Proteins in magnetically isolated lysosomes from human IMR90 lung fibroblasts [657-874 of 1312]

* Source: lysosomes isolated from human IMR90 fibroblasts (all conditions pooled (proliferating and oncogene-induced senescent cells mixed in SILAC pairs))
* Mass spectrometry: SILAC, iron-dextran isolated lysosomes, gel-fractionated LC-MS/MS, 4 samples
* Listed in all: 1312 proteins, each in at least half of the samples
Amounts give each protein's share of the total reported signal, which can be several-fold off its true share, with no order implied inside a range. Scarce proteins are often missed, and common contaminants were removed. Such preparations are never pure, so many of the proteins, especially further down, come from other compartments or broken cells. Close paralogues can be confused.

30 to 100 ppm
* ABCB6 (ATP-binding cassette sub-family B member 6) [Q9NP58]  usual location: cell membrane and mitochondrion
* ABCC4 (ATP-binding cassette sub-family C member 4) [O15439]  usual location: basolateral cell membrane and apical cell membrane
* ABCD3 (ATP-binding cassette sub-family D member 3) [P28288]  usual location: peroxisome
* ABLIM3 (Actin-binding LIM protein 3) [O94929]  usual location: cytoplasm
* ACOT9 (Acyl-coenzyme A thioesterase 9, mitochondrial) [Q9Y305]  usual location: mitochondrion
* AHSA1 (Activator of 90 kDa heat shock protein ATPase homolog 1) [O95433]  usual location: cytoplasm and cytosol
* AK2 (Adenylate kinase 2, mitochondrial) [P54819]  usual location: mitochondrion
* ANXA7 (Annexin A7) [P20073]
* AP1B1 (AP-1 complex subunit beta-1) [Q10567]  usual location: Golgi and cytoplasmic vesicle
* AP1G1 (AP-1 complex subunit gamma-1) [O43747]  usual location: Golgi and cytoplasmic vesicle
* AP2A2 (AP-2 complex subunit alpha-2) [O94973]  usual location: cell membrane and membrane
* AP2S1 (AP-2 complex subunit sigma) [P53680]  usual location: cell membrane and membrane
* APP (Amyloid-beta precursor protein) [P05067]  usual location: cell membrane and membrane
* ARL1 (ADP-ribosylation factor-like protein 1) [P40616]  usual location: Golgi and membrane
* ATAD3A (ATPase family AAA domain-containing protein 3A) [Q9NVI7]  usual location: mitochondrion
* ATP5MF (ATP synthase F(0) complex subunit f, mitochondrial) [P56134]  usual location: mitochondrion
* BANF1 (Barrier-to-autointegration factor) [O75531]  usual location: nucleus and chromosome
* BZW1 (eIF5-mimic protein 2) [Q7L1Q6]
* CAMK2D/CAMK2A/CAMK2B (Calcium/calmodulin-dependent protein kinase type II subunit delta) [Q13557]  usual location: cell membrane and sarcolemma
* CAPNS1 (Calpain small subunit 1) [P04632]  usual location: cytoplasm and cell membrane
* CAPRIN1 (Caprin-1) [Q14444]  usual location: cytoplasm and cytoplasmic ribonucleoprotein granule
* CAT (Catalase) [P04040]  usual location: peroxisome
* CCDC47 (PAT complex subunit CCDC47) [Q96A33]  usual location: endoplasmic reticulum and rough endoplasmic reticulum membrane
* CD276 (CD276 antigen) [Q5ZPR3]  usual location: membrane
* CDCP1 (CUB domain-containing protein 1) [Q9H5V8]  usual location: cell membrane and secreted
* CHCHD3 (MICOS complex subunit MIC19) [Q9NX63]  usual location: mitochondrion and cytoplasm
* CLDN1 (Claudin-1) [O95832]  usual location: cell junction and tight junction
* CLIC4 (Chloride intracellular channel protein 4) [Q9Y696]  usual location: cytoplasm and cytoskeleton
* CNN2 (Calponin-2) [Q99439]
* COL1A2 (Collagen alpha-2(I) chain) [P08123]  usual location: secreted and extracellular space
* COL2A1 (Collagen alpha-1(II) chain) [P02458]  usual location: secreted and extracellular space
* COL5A1 (Collagen alpha-1(V) chain) [P20908]  usual location: secreted and extracellular space
* COPE (Coatomer subunit epsilon) [O14579]  usual location: cytoplasm and Golgi
* CRIP2 (Cysteine-rich protein 2) [P52943]
* CRTAP (Cartilage-associated protein) [O75718]  usual location: secreted and extracellular space
* CSNK2A1/CSNK2A3 (Casein kinase II subunit alpha) [P68400]  usual location: nucleus
* CTBS (Di-N-acetylchitobiase) [Q01459]  usual location: lysosome
* CTSS (Cathepsin S) [P25774]  usual location: lysosome and secreted
* CYB5R1 (NADH-cytochrome b5 reductase 1) [Q9UHQ9]  usual location: membrane
* DARS1 (Aspartate--tRNA ligase, cytoplasmic) [P14868]  usual location: cytoplasm and cytosol
* DLAT (Dihydrolipoyllysine-residue acetyltransferase component of pyruvate dehydrogenase complex, mitochondrial) [P10515]  usual location: mitochondrion
* DNAJA2 (DnaJ homolog subfamily A member 2) [O60884]  usual location: membrane
* DNM1L (Dynamin-1-like protein) [O00429]  usual location: cytoplasm and cytosol
* DPYSL2 (Dihydropyrimidinase-related protein 2) [Q16555]  usual location: cytoplasm and cytosol
* DSTN (Destrin) [P60981]
* EEA1 (Early endosome antigen 1) [Q15075]  usual location: cytoplasm and early endosome membrane
* EIF2S2 (Eukaryotic translation initiation factor 2 subunit 2) [P20042]  usual location: cytoplasm and cytosol
* EIF2S3/EIF2S3B (Eukaryotic translation initiation factor 2 subunit 3) [P41091]  usual location: cytoplasm and cytosol
* EIF3C/EIF3CL (Eukaryotic translation initiation factor 3 subunit C) [Q99613]  usual location: cytoplasm
* EIF3E (Eukaryotic translation initiation factor 3 subunit E) [P60228]  usual location: cytoplasm and nucleus
* EIF3F (Eukaryotic translation initiation factor 3 subunit F) [O00303]  usual location: cytoplasm
* EIF4G2 (Eukaryotic translation initiation factor 4 gamma 2) [P78344]
* ENG (Endoglin) [P17813]  usual location: cell membrane
* ERLIN2 (Erlin-2) [O94905]  usual location: endoplasmic reticulum
* ERO1A (ERO1-like protein alpha) [Q96HE7]  usual location: endoplasmic reticulum and Golgi
* ETF1 (Eukaryotic peptide chain release factor subunit 1) [P62495]  usual location: cytoplasm
* FAF2 (FAS-associated factor 2) [Q96CS3]  usual location: cytoplasm and lipid droplet
* FARP1 (FERM, ARHGEF and pleckstrin domain-containing protein 1) [Q9Y4F1]  usual location: cell membrane and synapse
* FARSB (Phenylalanine--tRNA ligase beta subunit) [Q9NSD9]  usual location: cytoplasm
* FKBP9 (Peptidyl-prolyl cis-trans isomerase FKBP9) [O95302]  usual location: endoplasmic reticulum
* FUBP1 (Far upstream element-binding protein 1) [Q96AE4]  usual location: nucleus
* FUS/TAF15 (RNA-binding protein FUS) [P35637]  usual location: nucleus
* GALNT2 (Polypeptide N-acetylgalactosaminyltransferase 2) [Q10471]  usual location: Golgi and secreted
* GARS1 (Glycine--tRNA ligase) [P41250]  usual location: cytoplasm and cell projection
* GFPT1 (Glutamine--fructose-6-phosphate aminotransferase [isomerizing] 1) [Q06210]
* GJA1 (Gap junction alpha-1 protein) [P17302]  usual location: cell membrane and cell junction
* GM2A (Ganglioside GM2 activator) [P17900]  usual location: lysosome
* GNAI3 (Guanine nucleotide-binding protein G(i) subunit alpha-3) [P08754]  usual location: cytoplasm and cell membrane
* GNB1 (Guanine nucleotide-binding protein G(I)/G(S)/G(T) subunit beta-1) [P62873]
* GOLT1B (Vesicle transport protein GOT1B) [Q9Y3E0]  usual location: Golgi
* GPX8 (Probable glutathione peroxidase 8) [Q8TED1]  usual location: membrane
* H1-2/H1-4/H1-3/… (Histone H1.2) [P16403]  usual location: nucleus and chromosome
* H2AC20/H2AC18/H2AC1 (Histone H2A type 2-C) [Q16777]  usual location: nucleus and chromosome
* H2AZ2/H2AZ1 (Histone H2A.V) [Q71UI9]  usual location: nucleus and chromosome
* HACD3 (Very-long-chain (3R)-3-hydroxyacyl-CoA dehydratase 3) [Q9P035]  usual location: endoplasmic reticulum
* HARS1 (Histidine--tRNA ligase, cytoplasmic) [P12081]  usual location: cytoplasm
* HMGA2 (High mobility group protein HMGI-C) [P52926]  usual location: nucleus
* HNRNPA0 (Heterogeneous nuclear ribonucleoprotein A0) [Q13151]  usual location: nucleus
* HNRNPAB (Heterogeneous nuclear ribonucleoprotein A/B) [Q99729]  usual location: nucleus and cytoplasm
* HNRNPDL (Heterogeneous nuclear ribonucleoprotein D-like) [O14979]  usual location: nucleus and cytoplasm
* HNRNPH3 (Heterogeneous nuclear ribonucleoprotein H3) [P31942]  usual location: nucleus
* HNRNPUL2 (Heterogeneous nuclear ribonucleoprotein U-like protein 2) [Q1KMD3]  usual location: nucleus
* HSD17B12 (Very-long-chain 3-oxoacyl-CoA reductase) [Q53GQ0]  usual location: endoplasmic reticulum
* HSD17B2 (17-beta-hydroxysteroid dehydrogenase type 2) [P37059]  usual location: endoplasmic reticulum
* HTRA2 (Serine protease HTRA2, mitochondrial) [O43464]  usual location: mitochondrion and endoplasmic reticulum
* IARS1 (Isoleucine--tRNA ligase, cytoplasmic) [P41252]  usual location: cytoplasm and cytosol
* IFITM3/IFITM1/IFITM2 (Interferon-induced transmembrane protein 3) [Q01628]  usual location: cell membrane and late endosome membrane
* IGF2BP1 (Insulin-like growth factor 2 mRNA-binding protein 1) [Q9NZI8]  usual location: nucleus and cytoplasm
* IGF2BP3 (Insulin-like growth factor 2 mRNA-binding protein 3) [O00425]  usual location: nucleus and cytoplasm
* IGFBP7 (Insulin-like growth factor-binding protein 7) [Q16270]  usual location: secreted
* IMPDH2 (Inosine-5'-monophosphate dehydrogenase 2) [P12268]  usual location: cytoplasm and nucleus
* IPO7 (Importin-7) [O95373]  usual location: cytoplasm and nucleus
* KHSRP (Far upstream element-binding protein 2) [Q92945]  usual location: nucleus and cytoplasm
* KPNA4 (Importin subunit alpha-3) [O00629]  usual location: cytoplasm and nucleus
* LAMTOR2 (Ragulator complex protein LAMTOR2) [Q9Y2Q5]  usual location: late endosome membrane and lysosome
* LAP3 (Cytosol aminopeptidase) [P28838]  usual location: cytoplasm
* LASP1 (LIM and SH3 domain protein 1) [Q14847]  usual location: cytoplasm and cell cortex
* LIMA1 (LIM domain and actin-binding protein 1) [Q9UHB6]  usual location: cytoplasm and cell junction
* LONP1 (Lon protease homolog, mitochondrial) [P36776]  usual location: mitochondrion
* LRPAP1 (Alpha-2-macroglobulin receptor-associated protein) [P30533]  usual location: rough endoplasmic reticulum lumen and endoplasmic reticulum
* LRRC17 (Leucine-rich repeat-containing protein 17) [Q8N6Y2]  usual location: secreted and extracellular space
* LUC7L2 (Putative RNA-binding protein Luc7-like 2) [Q9Y383]  usual location: nucleus and nucleoplasm
* MAP1B (Microtubule-associated protein 1B) [P46821]  usual location: cytoplasm and cytoskeleton
* MARS1 (Methionine--tRNA ligase, cytoplasmic) [P56192]  usual location: cytoplasm and cytosol
* MCOLN1 (Mucolipin-1) [Q9GZU1]  usual location: late endosome membrane and lysosome
* MGLL (Monoglyceride lipase) [Q99685]  usual location: cytoplasm and cytosol
* MPDU1 (Mannose-P-dolichol utilization defect 1 protein) [O75352]  usual location: membrane
* MTDH (Protein LYRIC) [Q86UE4]  usual location: endoplasmic reticulum and nucleus
* NAAA (N-acylethanolamine-hydrolyzing acid amidase) [Q02083]  usual location: lysosome and membrane
* NARS1 (Asparagine--tRNA ligase, cytoplasmic) [O43776]  usual location: cytoplasm
* NCLN (BOS complex subunit NCLN) [Q969V3]  usual location: endoplasmic reticulum
* NDUFS2 (NADH dehydrogenase [ubiquinone] iron-sulfur protein 2, mitochondrial) [O75306]  usual location: mitochondrion
* NPEPPS (Puromycin-sensitive aminopeptidase) [P55786]  usual location: cytoplasm and cytosol
* NSDHL (Sterol-4-alpha-carboxylate 3-dehydrogenase, decarboxylating) [Q15738]  usual location: endoplasmic reticulum and lipid droplet
* NUCB2 (Nucleobindin-2) [P80303]  usual location: Golgi and membrane
* NUDT21 (Cleavage and polyadenylation specificity factor subunit 5) [O43809]  usual location: nucleus and cytoplasm
* PARK7 (Parkinson disease protein 7) [Q99497]  usual location: cell membrane and cytoplasm
* PARP4 (Protein mono-ADP-ribosyltransferase PARP4) [Q9UKK3]  usual location: cytoplasm and nucleus
* PBXIP1 (Pre-B-cell leukemia transcription factor-interacting protein 1) [Q96AQ6]  usual location: cytoplasm and cytoskeleton
* PDHA1 (Pyruvate dehydrogenase E1 component subunit alpha, somatic form, mitochondrial) [P08559]  usual location: mitochondrion
* PDHB (Pyruvate dehydrogenase E1 component subunit beta, mitochondrial) [P11177]  usual location: mitochondrion
* PDLIM4 (PDZ and LIM domain protein 4) [P50479]  usual location: cytoplasm and cytoskeleton
* PDLIM5 (PDZ and LIM domain protein 5) [Q96HC4]  usual location: postsynaptic density and presynapse
* PGAM1 (Phosphoglycerate mutase 1) [P18669]
* PICALM (Phosphatidylinositol-binding clathrin assembly protein) [Q13492]  usual location: cell membrane and membrane
* PLAT (Tissue-type plasminogen activator) [P00750]  usual location: secreted and extracellular space
* PRDX5 (Peroxiredoxin-5, mitochondrial) [P30044]  usual location: mitochondrion and cytoplasm
* PRKAR1A (cAMP-dependent protein kinase type I-alpha regulatory subunit) [P10644]  usual location: cell membrane
* PRPF19 (Pre-mRNA-processing factor 19) [Q9UMS4]  usual location: nucleus and nucleoplasm
* PSMA2 (Proteasome subunit alpha type-2) [P25787]  usual location: cytoplasm and nucleus
* PSMA4 (Proteasome subunit alpha type-4) [P25789]  usual location: cytoplasm and nucleus
* PSMB6 (Proteasome subunit beta type-6) [P28072]  usual location: cytoplasm and nucleus
* PSMC2 (26S proteasome regulatory subunit 7) [P35998]  usual location: cytoplasm
* PSMC3 (26S proteasome regulatory subunit 6A) [P17980]  usual location: cytoplasm and nucleus
* PSMC4 (26S proteasome regulatory subunit 6B) [P43686]  usual location: cytoplasm and nucleus
* PSMD12 (26S proteasome non-ATPase regulatory subunit 12) [O00232]
* PSMD13 (26S proteasome non-ATPase regulatory subunit 13) [Q9UNM6]
* PSMD6 (26S proteasome non-ATPase regulatory subunit 6) [Q15008]
* PSME1 (Proteasome activator complex subunit 1) [Q06323]
* PSME2 (Proteasome activator complex subunit 2) [Q9UL46]
* PTPN1 (Tyrosine-protein phosphatase non-receptor type 1) [P18031]  usual location: endoplasmic reticulum
* PYGB (Glycogen phosphorylase, brain form) [P11216]
* QARS1 (Glutamine--tRNA ligase) [P47897]  usual location: cytoplasm and cytosol
* RAB18 (Ras-related protein Rab-18) [Q9NP72]  usual location: endoplasmic reticulum and Golgi
* RAB1A (Ras-related protein Rab-1A) [P62820]  usual location: Golgi and endoplasmic reticulum
* RAB1B (Ras-related protein Rab-1B) [Q9H0U4]  usual location: cytoplasm and membrane
* RAB21 (Ras-related protein Rab-21) [Q9UL25]  usual location: endoplasmic reticulum and Golgi
* RAB34 (Ras-related protein Rab-34) [Q9BZG1]  usual location: cytoplasm and Golgi
* RAB3B (Ras-related protein Rab-3B) [P20337]  usual location: cell membrane and Golgi
* RAC1/RAC3 (Ras-related C3 botulinum toxin substrate 1) [P63000]  usual location: cell membrane and melanosome
* RAP2B/RAP2C/RAP2A (Ras-related protein Rap-2b) [P61225]  usual location: recycling endosome membrane
* RCN2 (Reticulocalbin-2) [Q14257]  usual location: endoplasmic reticulum
* RCN3 (Reticulocalbin-3) [Q96D15]  usual location: endoplasmic reticulum
* REEP5 (Receptor expression-enhancing protein 5) [Q00765]  usual location: endoplasmic reticulum and sarcoplasmic reticulum membrane
* RHOG (Rho-related GTP-binding protein RhoG) [P84095]  usual location: cell membrane
* RPL18A (Large ribosomal subunit protein eL20) [Q02543]  usual location: cytoplasm
* RPL24 (Large ribosomal subunit protein eL24) [P83731]  usual location: cytoplasm
* RPS5 (Small ribosomal subunit protein uS7) [P46782]  usual location: cytoplasm and nucleus
* RPS6 (Small ribosomal subunit protein eS6) [P62753]  usual location: cytoplasm and nucleus
* RRAGA/RRAGB (Ras-related GTP-binding protein A) [Q7L523]  usual location: cytoplasm and nucleus
* RSL1D1 (Ribosomal L1 domain-containing protein 1) [O76021]  usual location: nucleus and nucleolus
* RUVBL1 (RuvB-like 1) [Q9Y265]  usual location: nucleus and nucleoplasm
* S100A11 (Protein S100-A11) [P31949]  usual location: cytoplasm and nucleus
* SARS1 (Serine--tRNA ligase, cytoplasmic) [P49591]  usual location: cytoplasm and nucleus
* SBDS (Ribosome maturation protein SBDS) [Q9Y3A5]  usual location: cytoplasm and nucleus
* SCP2 (Sterol carrier protein 2) [P22307]  usual location: peroxisome and cytoplasm
* SEC11A (Signal peptidase complex catalytic subunit SEC11A) [P67812]  usual location: endoplasmic reticulum
* SEC31A (Protein transport protein Sec31A) [O94979]  usual location: cytoplasm and cytoplasmic vesicle
* SERBP1 (SERPINE1 mRNA-binding protein 1) [Q8NC51]  usual location: cytoplasm and nucleus
* SF3A1 (Splicing factor 3A subunit 1) [Q15459]  usual location: nucleus
* SF3B2 (Splicing factor 3B subunit 2) [Q13435]  usual location: nucleus
* SF3B3 (Splicing factor 3B subunit 3) [Q15393]  usual location: nucleus
* SIDT2 (SID1 transmembrane family member 2) [Q8NBJ9]  usual location: lysosome and cell membrane
* SIGMAR1 (Sigma non-opioid intracellular receptor 1) [Q99720]  usual location: nucleus and cytoplasmic vesicle
* SLC20A1 (Sodium-dependent phosphate transporter 1) [Q8WUM9]  usual location: cell membrane
* SLC25A12 (Electrogenic aspartate/glutamate antiporter SLC25A12, mitochondrial) [O75746]  usual location: mitochondrion
* SLC26A11 (Sodium-independent sulfate anion transporter) [Q86WA9]  usual location: cell membrane and lysosome
* SLC37A3 (Sugar phosphate exchanger 3) [Q8NCC5]  usual location: endoplasmic reticulum and lysosome
* SMPDL3A (Cyclic GMP-AMP phosphodiesterase SMPDL3A) [Q92484]  usual location: secreted
* SNAP23 (Synaptosomal-associated protein 23) [O00161]  usual location: cell membrane and synapse
* SNRPD2 (Small nuclear ribonucleoprotein Sm D2) [P62316]  usual location: cytoplasm and cytosol
* SNRPD3 (Small nuclear ribonucleoprotein Sm D3) [P62318]  usual location: cytoplasm and cytosol
* SNRPE (Small nuclear ribonucleoprotein E) [P62304]  usual location: cytoplasm and cytosol
* SNX9 (Sorting nexin-9) [Q9Y5X1]  usual location: cytoplasmic vesicle membrane and cell membrane
* SPCS2 (Signal peptidase complex subunit 2) [Q15005]  usual location: endoplasmic reticulum
* SPRY4 (Protein sprouty homolog 4) [Q9C004]  usual location: cytoplasm and cell projection
* SRPRA (Signal recognition particle receptor subunit alpha) [P08240]  usual location: endoplasmic reticulum
* SSB (Lupus La protein) [P05455]  usual location: nucleus
* STK11IP (Serine/threonine-protein kinase 11-interacting protein) [Q8N1F8]  usual location: cytoplasm
* STXBP1 (Syntaxin-binding protein 1) [P61764]  usual location: cytoplasm and cytosol
* SUCLA2 (Succinate--CoA ligase [ADP-forming] subunit beta, mitochondrial) [Q9P2R7]  usual location: mitochondrion
* TAGLN2 (Transgelin-2) [P37802]
* TARDBP (TAR DNA-binding protein 43) [Q13148]  usual location: nucleus and cytoplasm
* TECR (Very-long-chain enoyl-CoA reductase) [Q9NZ01]  usual location: endoplasmic reticulum
* TM7SF3 (Transmembrane 7 superfamily member 3) [Q9NS93]  usual location: cell membrane
* TM9SF2 (Transmembrane 9 superfamily member 2) [Q99805]  usual location: endosome membrane and Golgi
* TMCO1 (Calcium load-activated calcium channel) [Q9UM00]  usual location: endoplasmic reticulum and Golgi
* TMED2 (Transmembrane emp24 domain-containing protein 2) [Q15363]  usual location: cytoplasmic vesicle membrane and cytoplasmic vesicle
* TMX1 (Thioredoxin-related transmembrane protein 1) [Q9H3N1]  usual location: endoplasmic reticulum and mitochondrion
* TMX4 (Thioredoxin-related transmembrane protein 4) [Q9H1E5]  usual location: nucleus and endoplasmic reticulum
* TNFRSF10B (Tumor necrosis factor receptor superfamily member 10B) [O14763]  usual location: membrane
* TNFRSF10D (Tumor necrosis factor receptor superfamily member 10D) [Q9UBN6]  usual location: membrane
* TOLLIP (Toll-interacting protein) [Q9H0E2]  usual location: cytoplasm and endosome
* TOMM40 (Mitochondrial import receptor subunit TOM40 homolog) [O96008]  usual location: mitochondrion
* TOP1 (DNA topoisomerase 1) [P11387]  usual location: nucleus and nucleolus
* TPM4 (Tropomyosin alpha-4 chain) [P67936]  usual location: cytoplasm and cytoskeleton
* TPRG1L (Tumor protein p63-regulated gene 1-like protein) [Q5T0D9]  usual location: cytoplasmic vesicle and secretory vesicle
* TRAP1 (Heat shock protein 75 kDa, mitochondrial) [Q12931]  usual location: mitochondrion
* TRIM28 (Transcription intermediary factor 1-beta) [Q13263]  usual location: nucleus
* TUBB3 (Tubulin beta-3 chain) [Q13509]  usual location: cytoplasm and cytoskeleton
* TUBB6 (Tubulin beta-6 chain) [Q9BUF5]  usual location: cytoplasm and cytoskeleton
* U2AF2 (Splicing factor U2AF 65 kDa subunit) [P26368]  usual location: nucleus
* UQCRFS1/UQCRFS1P1 (Cytochrome b-c1 complex subunit Rieske, mitochondrial) [P47985]  usual location: mitochondrion
* USO1 (General vesicular transport factor p115) [O60763]  usual location: cytoplasm and cytosol
* VAPB (Vesicle-associated membrane protein-associated protein B/C) [O95292]  usual location: endoplasmic reticulum
* WNT5A (Protein Wnt-5a) [P41221]  usual location: secreted and extracellular space
* ZMPSTE24 (CAAX prenyl protease 1 homolog) [O75844]  usual location: endoplasmic reticulum and nucleus
* ZYX (Zyxin) [Q15942]  usual location: cytoplasm and cytoskeleton